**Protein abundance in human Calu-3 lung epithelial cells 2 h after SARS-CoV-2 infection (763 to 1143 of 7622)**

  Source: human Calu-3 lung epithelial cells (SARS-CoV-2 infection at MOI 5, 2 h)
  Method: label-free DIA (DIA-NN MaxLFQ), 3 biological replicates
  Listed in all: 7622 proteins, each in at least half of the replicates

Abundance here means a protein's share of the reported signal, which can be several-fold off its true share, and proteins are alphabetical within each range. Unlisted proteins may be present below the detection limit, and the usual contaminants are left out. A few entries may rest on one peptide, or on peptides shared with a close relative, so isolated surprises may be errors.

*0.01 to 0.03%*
ATP-binding cassette sub-family F member 1 (ABCF1); 3-ketoacyl-CoA thiolase, mitochondrial (ACAA2); Complex I assembly factor ACAD9, mitochondrial (ACAD9); Fatty acid CoA ligase Acsl3 (ACSL3); Actin, alpha skeletal muscle (ACTA1); Actin-like protein 6A (ACTL6A); Disintegrin and metalloproteinase domain-containing protein 10 (ADAM10); Double-stranded RNA-specific adenosine deaminase (ADAR); Alcohol dehydrogenase class-3 (ADH5); Adenosine kinase (ADK); Protein AHNAK2 (AHNAK2); Aminoacyl tRNA synthase complex-interacting multifunctional protein 1 (AIMP1); Aminoacyl tRNA synthase complex-interacting multifunctional protein 2 (AIMP2); AH receptor-interacting protein (AIP); CD166 antigen (ALCAM); Delta-1-pyrroline-5-carboxylate synthase (ALDH18A1).
Retinal dehydrogenase 2 (ALDH1A2); 4-trimethylaminobutyraldehyde dehydrogenase (ALDH9A1); AP-1 complex subunit beta-1 (AP1B1); AP-1 complex subunit gamma-1 (AP1G1); AP-2 complex subunit beta (AP2B1); AP-2 complex subunit sigma (AP2S1); Acylamino-acid-releasing enzyme (APEH); Adipocyte plasma membrane-associated protein (APMAP); Coatomer subunit delta (ARCN1); ADP-ribosylation factor 5 (ARF5); ADP-ribosylation factor 6 (ARF6); AT-rich interactive domain-containing protein 1A (ARID1A); ADP-ribosylation factor-like protein 1 (ARL1); PRA1 family protein 3 (ARL6IP5); Armadillo repeat-containing protein 8 (ARMC8); Actin-related protein 2/3 complex subunit 1A (ARPC1A).
Argininosuccinate lyase (ASL); Asparagine synthetase [glutamine-hydrolyzing] (ASNS); ATP synthase F(0) complex subunit j, mitochondrial (ATP5MJ); V-type proton ATPase subunit d 1 (ATP6V0D1); Ataxin-2-like protein (ATXN2L); BAG family molecular chaperone regulator 2 (BAG2); Large proline-rich protein BAG6 (BAG6); Bcl-2-associated transcription factor 1 (BCLAF1); BH3-interacting domain death agonist (BID); BRI3-binding protein (BRI3BP); Peregrin (BRPF1); Uncharacterized protein C1orf232 (C1orf232); Multifunctional protein CAD (CAD); Cysteine--tRNA ligase, cytoplasmic (CARS1); Catalase (CAT); Chromobox protein homolog 3 (CBX3).
Cell cycle and apoptosis regulator protein 2 (CCAR2); Coiled-coil domain-containing protein 154 (CCDC154); Coiled-coil domain-containing protein 6 (CCDC6); CD151 antigen (CD151); CD2-associated protein (CD2AP); Leukocyte surface antigen CD47 (CD47); Complement decay-accelerating factor (CD55); HLA class II histocompatibility antigen gamma chain (CD74); Protein cholesin (CHLSN); Charged multivesicular body protein 1a (CHMP1A); Cytoskeleton-associated protein 5 (CKAP5); Clathrin light chain B (CLTB); N-acylneuraminate cytidylyltransferase (CMAS); Calponin-2 (CNN2); 2',3'-cyclic-nucleotide 3'-phosphodiesterase (CNP); Coatomer subunit epsilon (COPE).
Coatomer subunit gamma-1 (COPG1); Coatomer subunit zeta-1 (COPZ1); Cleavage and polyadenylation specificity factor subunit 6 (CPSF6); Crk-like protein (CRKL); Casein kinase II subunit beta (CSNK2B); CTP synthase 1 (CTPS1); Pro-cathepsin H (CTSH); Cathepsin S (CTSS); Protein CutA (CUTA); C-X-C motif chemokine 5 (CXCL5); Cytochrome b5 type B (CYB5B); CYFIP-related Rac1 interactor B (CYRIB); Aspartate--tRNA ligase, mitochondrial (DARS2); DAZ-associated protein 1 (DAZAP1); Drebrin-like protein (DBNL); dCTP pyrophosphatase 1 (DCTPP1).
N(G),N(G)-dimethylarginine dimethylaminohydrolase 1 (DDAH1); Putative hydrolase DDAH2 (DDAH2); ATP-dependent RNA helicase DDX1 (DDX1); Probable ATP-dependent RNA helicase DDX5 (DDX5); Protein DEK (DEK); Deoxyribose-phosphate aldolase (DERA); Protein diaphanous homolog 1 (DIAPH1); H/ACA ribonucleoprotein complex subunit DKC1 (DKC1); Dihydrolipoyl dehydrogenase, mitochondrial (DLD); DnaJ homolog subfamily A member 3, mitochondrial (DNAJA3); DnaJ homolog subfamily B member 1 (DNAJB1); DnaJ homolog subfamily B member 11 (DNAJB11); DnaJ homolog subfamily C member 10 (DNAJC10); 5-hydroxymethyl-dUMP N-hydrolase (DNPH1); Developmentally-regulated GTP-binding protein 1 (DRG1); Desmoglein-2 (DSG2).
Thymidylate kinase (DTYMK); 116 kDa U5 small nuclear ribonucleoprotein component (EFTUD2); Eukaryotic translation initiation factor 2A (EIF2A); Eukaryotic translation initiation factor 2 subunit 3 (EIF2S3); Eukaryotic translation initiation factor 3 subunit D (EIF3D); Eukaryotic translation initiation factor 3 subunit H (EIF3H); Eukaryotic translation initiation factor 3 subunit I (EIF3I); Eukaryotic translation initiation factor 3 subunit L (EIF3L); Eukaryotic translation initiation factor 4E (EIF4E); Eukaryotic translation initiation factor 4 gamma 2 (EIF4G2); Eukaryotic translation initiation factor 5B (EIF5B); Elongin-B (ELOB); ER membrane protein complex subunit 1 (EMC1); Echinoderm microtubule-associated protein-like 2 (EML2); Echinoderm microtubule-associated protein-like 4 (EML4); Band 4.1-like protein 2 (EPB41L2).
Epidermal growth factor receptor kinase substrate 8-like protein 2 (EPS8L2); Endoplasmic reticulum-Golgi intermediate compartment protein 1 (ERGIC1); Enhancer of rudimentary homolog (ERH); Erlin-2 (ERLIN2); S-formylglutathione hydrolase (ESD); Junctional adhesion molecule A (F11R); FAS-associated factor 2 (FAF2); Phenylalanine--tRNA ligase alpha subunit (FARSA); RNA-binding protein FXR1 (FXR1); Lysosomal alpha-glucosidase (GAA); UDP-glucose 4-epimerase (GALE); Polypeptide N-acetylgalactosaminyltransferase 2 (GALNT2); Trifunctional purine biosynthetic protein adenosine-3 (GART); Stalled ribosome sensor GCN1 (GCN1); Rab GDP dissociation inhibitor alpha (GDI1); Glyoxalase domain-containing protein 4 (GLOD4).
Glutaminase kidney isoform, mitochondrial (GLS); Guanine nucleotide-binding protein G(i) subunit alpha-3 (GNAI3); Glucosamine-6-phosphate deaminase 1 (GNPDA1); Golgi membrane protein 1 (GOLM1); Aspartate aminotransferase, cytoplasmic (GOT1); Glycerol-3-phosphate dehydrogenase, mitochondrial (GPD2); GrpE protein homolog 1, mitochondrial (GRPEL1); Gasdermin-B (GSDMB); Glutathione S-transferase kappa 1 (GSTK1); Glutathione S-transferase Mu 3 (GSTM3); Histone H1.0 (H1-0); Histone H1.10 (H1-10); Hydroxyacyl-coenzyme A dehydrogenase, mitochondrial (HADH); Histidine--tRNA ligase, cytoplasmic (HARS1); High density lipoprotein binding protein (Vigilin), isoform CRA_a (HDLBP); 3-hydroxyisobutyryl-CoA hydrolase, mitochondrial (HIBCH).
High mobility group protein B2 (HMGB2); Heme oxygenase 2 (HMOX2); Heterogeneous nuclear ribonucleoprotein H2 (HNRNPH2); Heterogeneous nuclear ribonucleoprotein U-like protein 1 (HNRNPUL1); Heterochromatin protein 1-binding protein 3 (HP1BP3); Protein HTATIP2 (HTATIP2); Isocitrate dehydrogenase [NAD] subunit alpha, mitochondrial (IDH3A); Isopentenyl-diphosphate Delta-isomerase 1 (IDI1); Immediate early response 3-interacting protein 1 (IER3IP1); Insulin-like growth factor 2 mRNA-binding protein 2 (IGF2BP2); Inverted formin-2 (INF2); Ubiquitin-like protein ISG15 (ISG15); Inositol-3-phosphate synthase 1 (ISYNA1); Jerky protein homolog-like (JRKL); Kinesin-like protein KIF16B (KIF16B); Kinesin-like protein KIF1A (KIF1A).
Importin subunit alpha-1 (KPNA2); Kynureninase (KYNU); Lysosome-associated membrane glycoprotein 1 (LAMP1); Cytosol aminopeptidase (LAP3); Leucine--tRNA ligase, cytoplasmic (LARS1); Galectin-1 (LGALS1); Legumain (LGMN); Protein lin-7 homolog C (LIN7C); Lon protease homolog, mitochondrial (LONP1); Leucine-rich repeat flightless-interacting protein 1 (LRRFIP1); U6 snRNA-associated Sm-like protein LSm2 (LSM2); U6 snRNA-associated Sm-like protein LSm8 (LSM8); Lipolysis-stimulated lipoprotein receptor (LSR); Dolichyl-diphosphooligosaccharide--protein glycosyltransferase subunit MAGT1 (MAGT1); Amine oxidase [flavin-containing] B (MAOB); Dual specificity mitogen-activated protein kinase kinase 1 (MAP2K1).
Mitogen-activated protein kinase 1 (MAPK1); Methionine adenosyltransferase 2 subunit beta (MAT2B); Methylcrotonoyl-CoA carboxylase subunit alpha, mitochondrial (MCCC1); Methylcrotonoyl-CoA carboxylase beta chain, mitochondrial (MCCC2); DNA replication licensing factor MCM2 (MCM2); DNA replication licensing factor MCM3 (MCM3); DNA replication licensing factor MCM5 (MCM5); DNA replication licensing factor MCM7 (MCM7); Calcium uniporter protein, mitochondrial (MCU); NAD-dependent malic enzyme, mitochondrial (ME2); Microsomal glutathione S-transferase 2 (MGST2); Mitotic interactor and substrate of PLK1 (MISP); Large ribosomal subunit protein mL37 (MRPL37); Large ribosomal subunit protein mL45 (MRPL45); Mitochondrial carrier homolog 1 (MTCH1); Mitochondrial carrier homolog 2 (MTCH2).
Protein LYRIC (MTDH); Myotrophin (MTPN); Diphosphomevalonate decarboxylase (MVD); Myeloid-derived growth factor (MYDGF); Unconventional myosin-Ic (MYO1C); Unconventional myosin-Ie (MYO1E); Nucleosome assembly protein 1-like 4 (NAP1L4); Nuclear autoantigenic sperm protein (NASP); RNA cytidine acetyltransferase (NAT10); Nicastrin (NCSTN); NADH dehydrogenase [ubiquinone] 1 alpha subcomplex subunit 13 (NDUFA13); Cytochrome c oxidase subunit NDUFA4 (NDUFA4); NADH dehydrogenase [ubiquinone] 1 alpha subcomplex subunit 9, mitochondrial (NDUFA9); NADH dehydrogenase [ubiquinone] 1 alpha subcomplex assembly factor 2 (NDUFAF2); Omega-amidase NIT2 (NIT2); Glycylpeptide N-tetradecanoyltransferase 1 (NMT1).
Nicotinamide N-methyltransferase (NNMT); Nucleolar protein 56 (NOP56); Sterol-4-alpha-carboxylate 3-dehydrogenase, decarboxylating (NSDHL); NSFL1 cofactor p47 (NSFL1C); RNA cytosine C(5)-methyltransferase NSUN2 (NSUN2); ADP-sugar pyrophosphatase (NUDT5); Occludin (OCLN); Ubiquitin thioesterase OTUB1 (OTUB1); Serine/threonine-protein kinase OSR1 (OXSR1); Polyadenylate-binding protein 1 (PABPC1); Phosphofurin acidic cluster sorting protein 1 (PACS1); Platelet-activating factor acetylhydrolase IB subunit beta (PAFAH1B1); Platelet-activating factor acetylhydrolase IB subunit alpha1 (PAFAH1B3); Serine/threonine-protein kinase PAK 2 (PAK2); Poly [ADP-ribose] polymerase 1 (PARP1); PRKC apoptosis WT1 regulator protein (PAWR).
Programmed cell death protein 6 (PDCD6); Programmed cell death 6-interacting protein (PDCD6IP); Pyruvate dehydrogenase E1 component subunit beta, mitochondrial (PDHB); Pyridoxal-dependent decarboxylase domain-containing protein 1 (PDXDC1); Astrocytic phosphoprotein PEA-15 (PEA15); Prefoldin subunit 5 (PFDN5); Prefoldin subunit 6 (PFDN6); Serine/threonine-protein phosphatase PGAM5, mitochondrial (PGAM5); Phosphoglucomutase-1 (PGM1); Glycerol-3-phosphate phosphatase (PGP); Membrane-associated progesterone receptor component 2 (PGRMC2); Phosphatidylinositol transfer protein beta isoform (PITPNB); Pyruvate kinase PKLR (PKLR); Plakophilin-3 (PKP3); Perilipin-3 (PLIN3); Proteolipid protein 2 (PLP2).
Phospholipid scramblase 1 (PLSCR1); Pyridoxine-5'-phosphate oxidase (PNPO); GDP-fucose protein O-fucosyltransferase 1 (POFUT1); DNA-directed RNA polymerases I, II, and III subunit RPABC3 (POLR2H); Peptidyl-prolyl cis-trans isomerase F, mitochondrial (PPIF); Peptidyl-prolyl cis-trans isomerase-like 1 (PPIL1); Periplakin (PPL); Protein phosphatase 1G (PPM1G); Serine/threonine-protein phosphatase PP1-beta catalytic subunit (PPP1CB); Prolyl endopeptidase (PREP); cAMP-dependent protein kinase type II-alpha regulatory subunit (PRKAR2A); Protein arginine N-methyltransferase 5 (PRMT5); Pre-mRNA-processing-splicing factor 8 (PRPF8); Protein PRRC1 (PRRC1); Proteasome subunit beta type-5 (PSMB5); Proteasome subunit beta type-7 (PSMB7).
Proteasome subunit beta type-8 (PSMB8); Proteasome subunit beta type-9 (PSMB9); 26S proteasome non-ATPase regulatory subunit 12 (PSMD12); 26S proteasome non-ATPase regulatory subunit 13 (PSMD13); 26S proteasome non-ATPase regulatory subunit 14 (PSMD14); 26S proteasome non-ATPase regulatory subunit 4 (PSMD4); 26S proteasome non-ATPase regulatory subunit 6 (PSMD6); 26S proteasome non-ATPase regulatory subunit 7 (PSMD7); Glutamine--tRNA ligase (QARS1); Ras-related protein Rab-14 (RAB14); Ras-related protein Rab-1B (RAB1B); Ras-related protein Rab-2A (RAB2A); Ras-related protein Rab-5A (RAB5A); Ran GTPase-activating protein 1 (RANGAP1); Ras-related protein Rap-2b (RAP2B); Ras GTPase-activating protein 1 (RASA1).
RNA-binding protein 14 (RBM14); RNA-binding protein 25 (RBM25); Protein RCC2 (RCC2); Radixin (RDX); Receptor expression-enhancing protein 5 (REEP5); Transforming protein RhoA (RHOA); Large ribosomal subunit protein uL13 (RPL13A); Ribosomal protein eL42-like (RPL36AL); Large ribosomal subunit protein eL38 (RPL38); Ubiquitin-ribosomal protein eS31 fusion protein (RPS27A); RNA-splicing ligase RtcB homolog (RTCB); Protein S100-A13 (S100A13); Sorting and assembly machinery component 50 homolog (SAMM50); Histone deacetylase complex subunit SAP18 (SAP18); Small COPII coat GTPase SAR1B (SAR1B); Specifically androgen-regulated gene protein (SARG).
Secernin-1 (SCRN1); Syndecan-4 (SDC4); Succinate dehydrogenase [ubiquinone] flavoprotein subunit, mitochondrial (SDHA); Protein transport protein Sec24C (SEC24C); Plasminogen activator inhibitor 2 (SERPINB2); Serpin B9 (SERPINB9); Splicing factor 3A subunit 1 (SF3A1); Splicing factor 3B subunit 1 (SF3B1); Small glutamine-rich tetratricopeptide repeat-containing protein alpha (SGTA); Adapter SH3BGRL (SH3BGRL); Solute carrier family 12 member 2 (SLC12A2); Tricarboxylate transport protein, mitochondrial (SLC25A1); Mitochondrial 2-oxoglutarate/malate carrier protein (SLC25A11); Adenosine 3'-phospho 5'-phosphosulfate transporter 1 (SLC35B2); Schlafen family member 5 (SLFN5); SRA stem-loop-interacting RNA-binding protein, mitochondrial (SLIRP).
U1 small nuclear ribonucleoprotein A (SNRPA); Small nuclear ribonucleoprotein F (SNRPF); Beta-1-syntrophin (SNTB1); Sorbitol dehydrogenase (SORD); SPATS2-like protein (SPATS2L); Signal peptidase complex subunit 2 (SPCS2); Signal peptidase complex subunit 3 (SPCS3); Osteopontin (SPP1); Sepiapterin reductase (SPR); Translocon-associated protein subunit gamma (SSR3); FACT complex subunit SSRP1 (SSRP1); Signal transducer and activator of transcription 3 (STAT3); Double-stranded RNA-binding protein Staufen homolog 1 (STAU1); Stomatin-like protein 2, mitochondrial (STOML2); Dolichyl-diphosphooligosaccharide--protein glycosyltransferase subunit STT3A (STT3A); Syntaxin-7 (STX7).
Succinate--CoA ligase [ADP/GDP-forming] subunit alpha, mitochondrial (SUCLG1); Succinate--CoA ligase [GDP-forming] subunit beta, mitochondrial (SUCLG2); FACT complex subunit SPT16 (SUPT16H); Synapse-associated protein 1 (SYAP1); Synaptogyrin-2 (SYNGR2); Tumor-associated calcium signal transducer 2 (TACSTD2); TAR DNA-binding protein 43 (TARDBP); Treacle protein (TCOF1); Very-long-chain enoyl-CoA reductase (TECR); Testin (TES); Calcineurin B homologous protein 3 (TESC); Protein THEM6 (THEM6); Thyroid hormone receptor-associated protein 3 (THRAP3); Talin-1 (TLN1); Calcium load-activated calcium channel (TMCO1); Transmembrane emp24 domain-containing protein 4 (TMED4).
Transmembrane emp24 domain-containing protein 5 (TMED5); Voltage-gated monoatomic cation channel TMEM109 (TMEM109); Protein kish-A (TMEM167A); Transmembrane protein 205 (TMEM205); Transmembrane protein 263 (TMEM263); Transmembrane protein 33 (TMEM33); Transmembrane protein 43 (TMEM43); Tropomodulin-3 (TMOD3); 182 kDa tankyrase-1-binding protein (TNKS1BP1); Transportin-1 (TNPO1); Mitochondrial import receptor subunit TOM34 (TOMM34); Tropomyosin alpha-4 chain (TPM4); Translationally-controlled tumor protein (TPT1); Transformer-2 protein homolog alpha (TRA2A); Transformer-2 protein homolog beta (TRA2B); Translocating chain-associated membrane protein 1 (TRAM1).
E3 ubiquitin/ISG15 ligase TRIM25 (TRIM25); Elongation factor Ts, mitochondrial (TSFM); Translin (TSN); Translocator protein (TSPO); Thiosulfate sulfurtransferase (TST); Tubulin--tyrosine ligase-like protein 12 (TTLL12); Tubulin beta-3 chain (TUBB3); Tubulin beta-6 chain (TUBB6); SUMO-activating enzyme subunit 2 (UBA2); Ubiquitin-conjugating enzyme E2 K (UBE2K); NEDD8-conjugating enzyme Ubc12 (UBE2M); Ubiquitin-conjugating enzyme E2 variant 2 (UBE2V2); Ubiquitin domain-containing protein UBFD1 (UBFD1); UBX domain-containing protein 4 (UBXN4); UDP-glucose:glycoprotein glucosyltransferase 1 (UGGT1); UDP-glucuronosyltransferase 1A6 (UGT1A6).
General vesicular transport factor p115 (USO1); Ubiquitin carboxyl-terminal hydrolase 7 (USP7); Vesicle-associated membrane protein-associated protein B/C (VAPB); Vasodilator-stimulated phosphoprotein (VASP); Vacuolar ATPase assembly integral membrane protein VMA21 (VMA21); Vacuolar protein sorting-associated protein 4B (VPS4B); WD repeat-containing protein 43 (WDR43); Exportin-1 (XPO1); Y-box-binding protein 3 (YBX3); CAAX prenyl protease 1 homolog (ZMPSTE24); BUB3-interacting and GLEBS motif-containing protein ZNF207 (ZNF207); Zinc finger protein 93 (HTF34), isoform CRA_c (ZNF93); Zyxin (ZYX).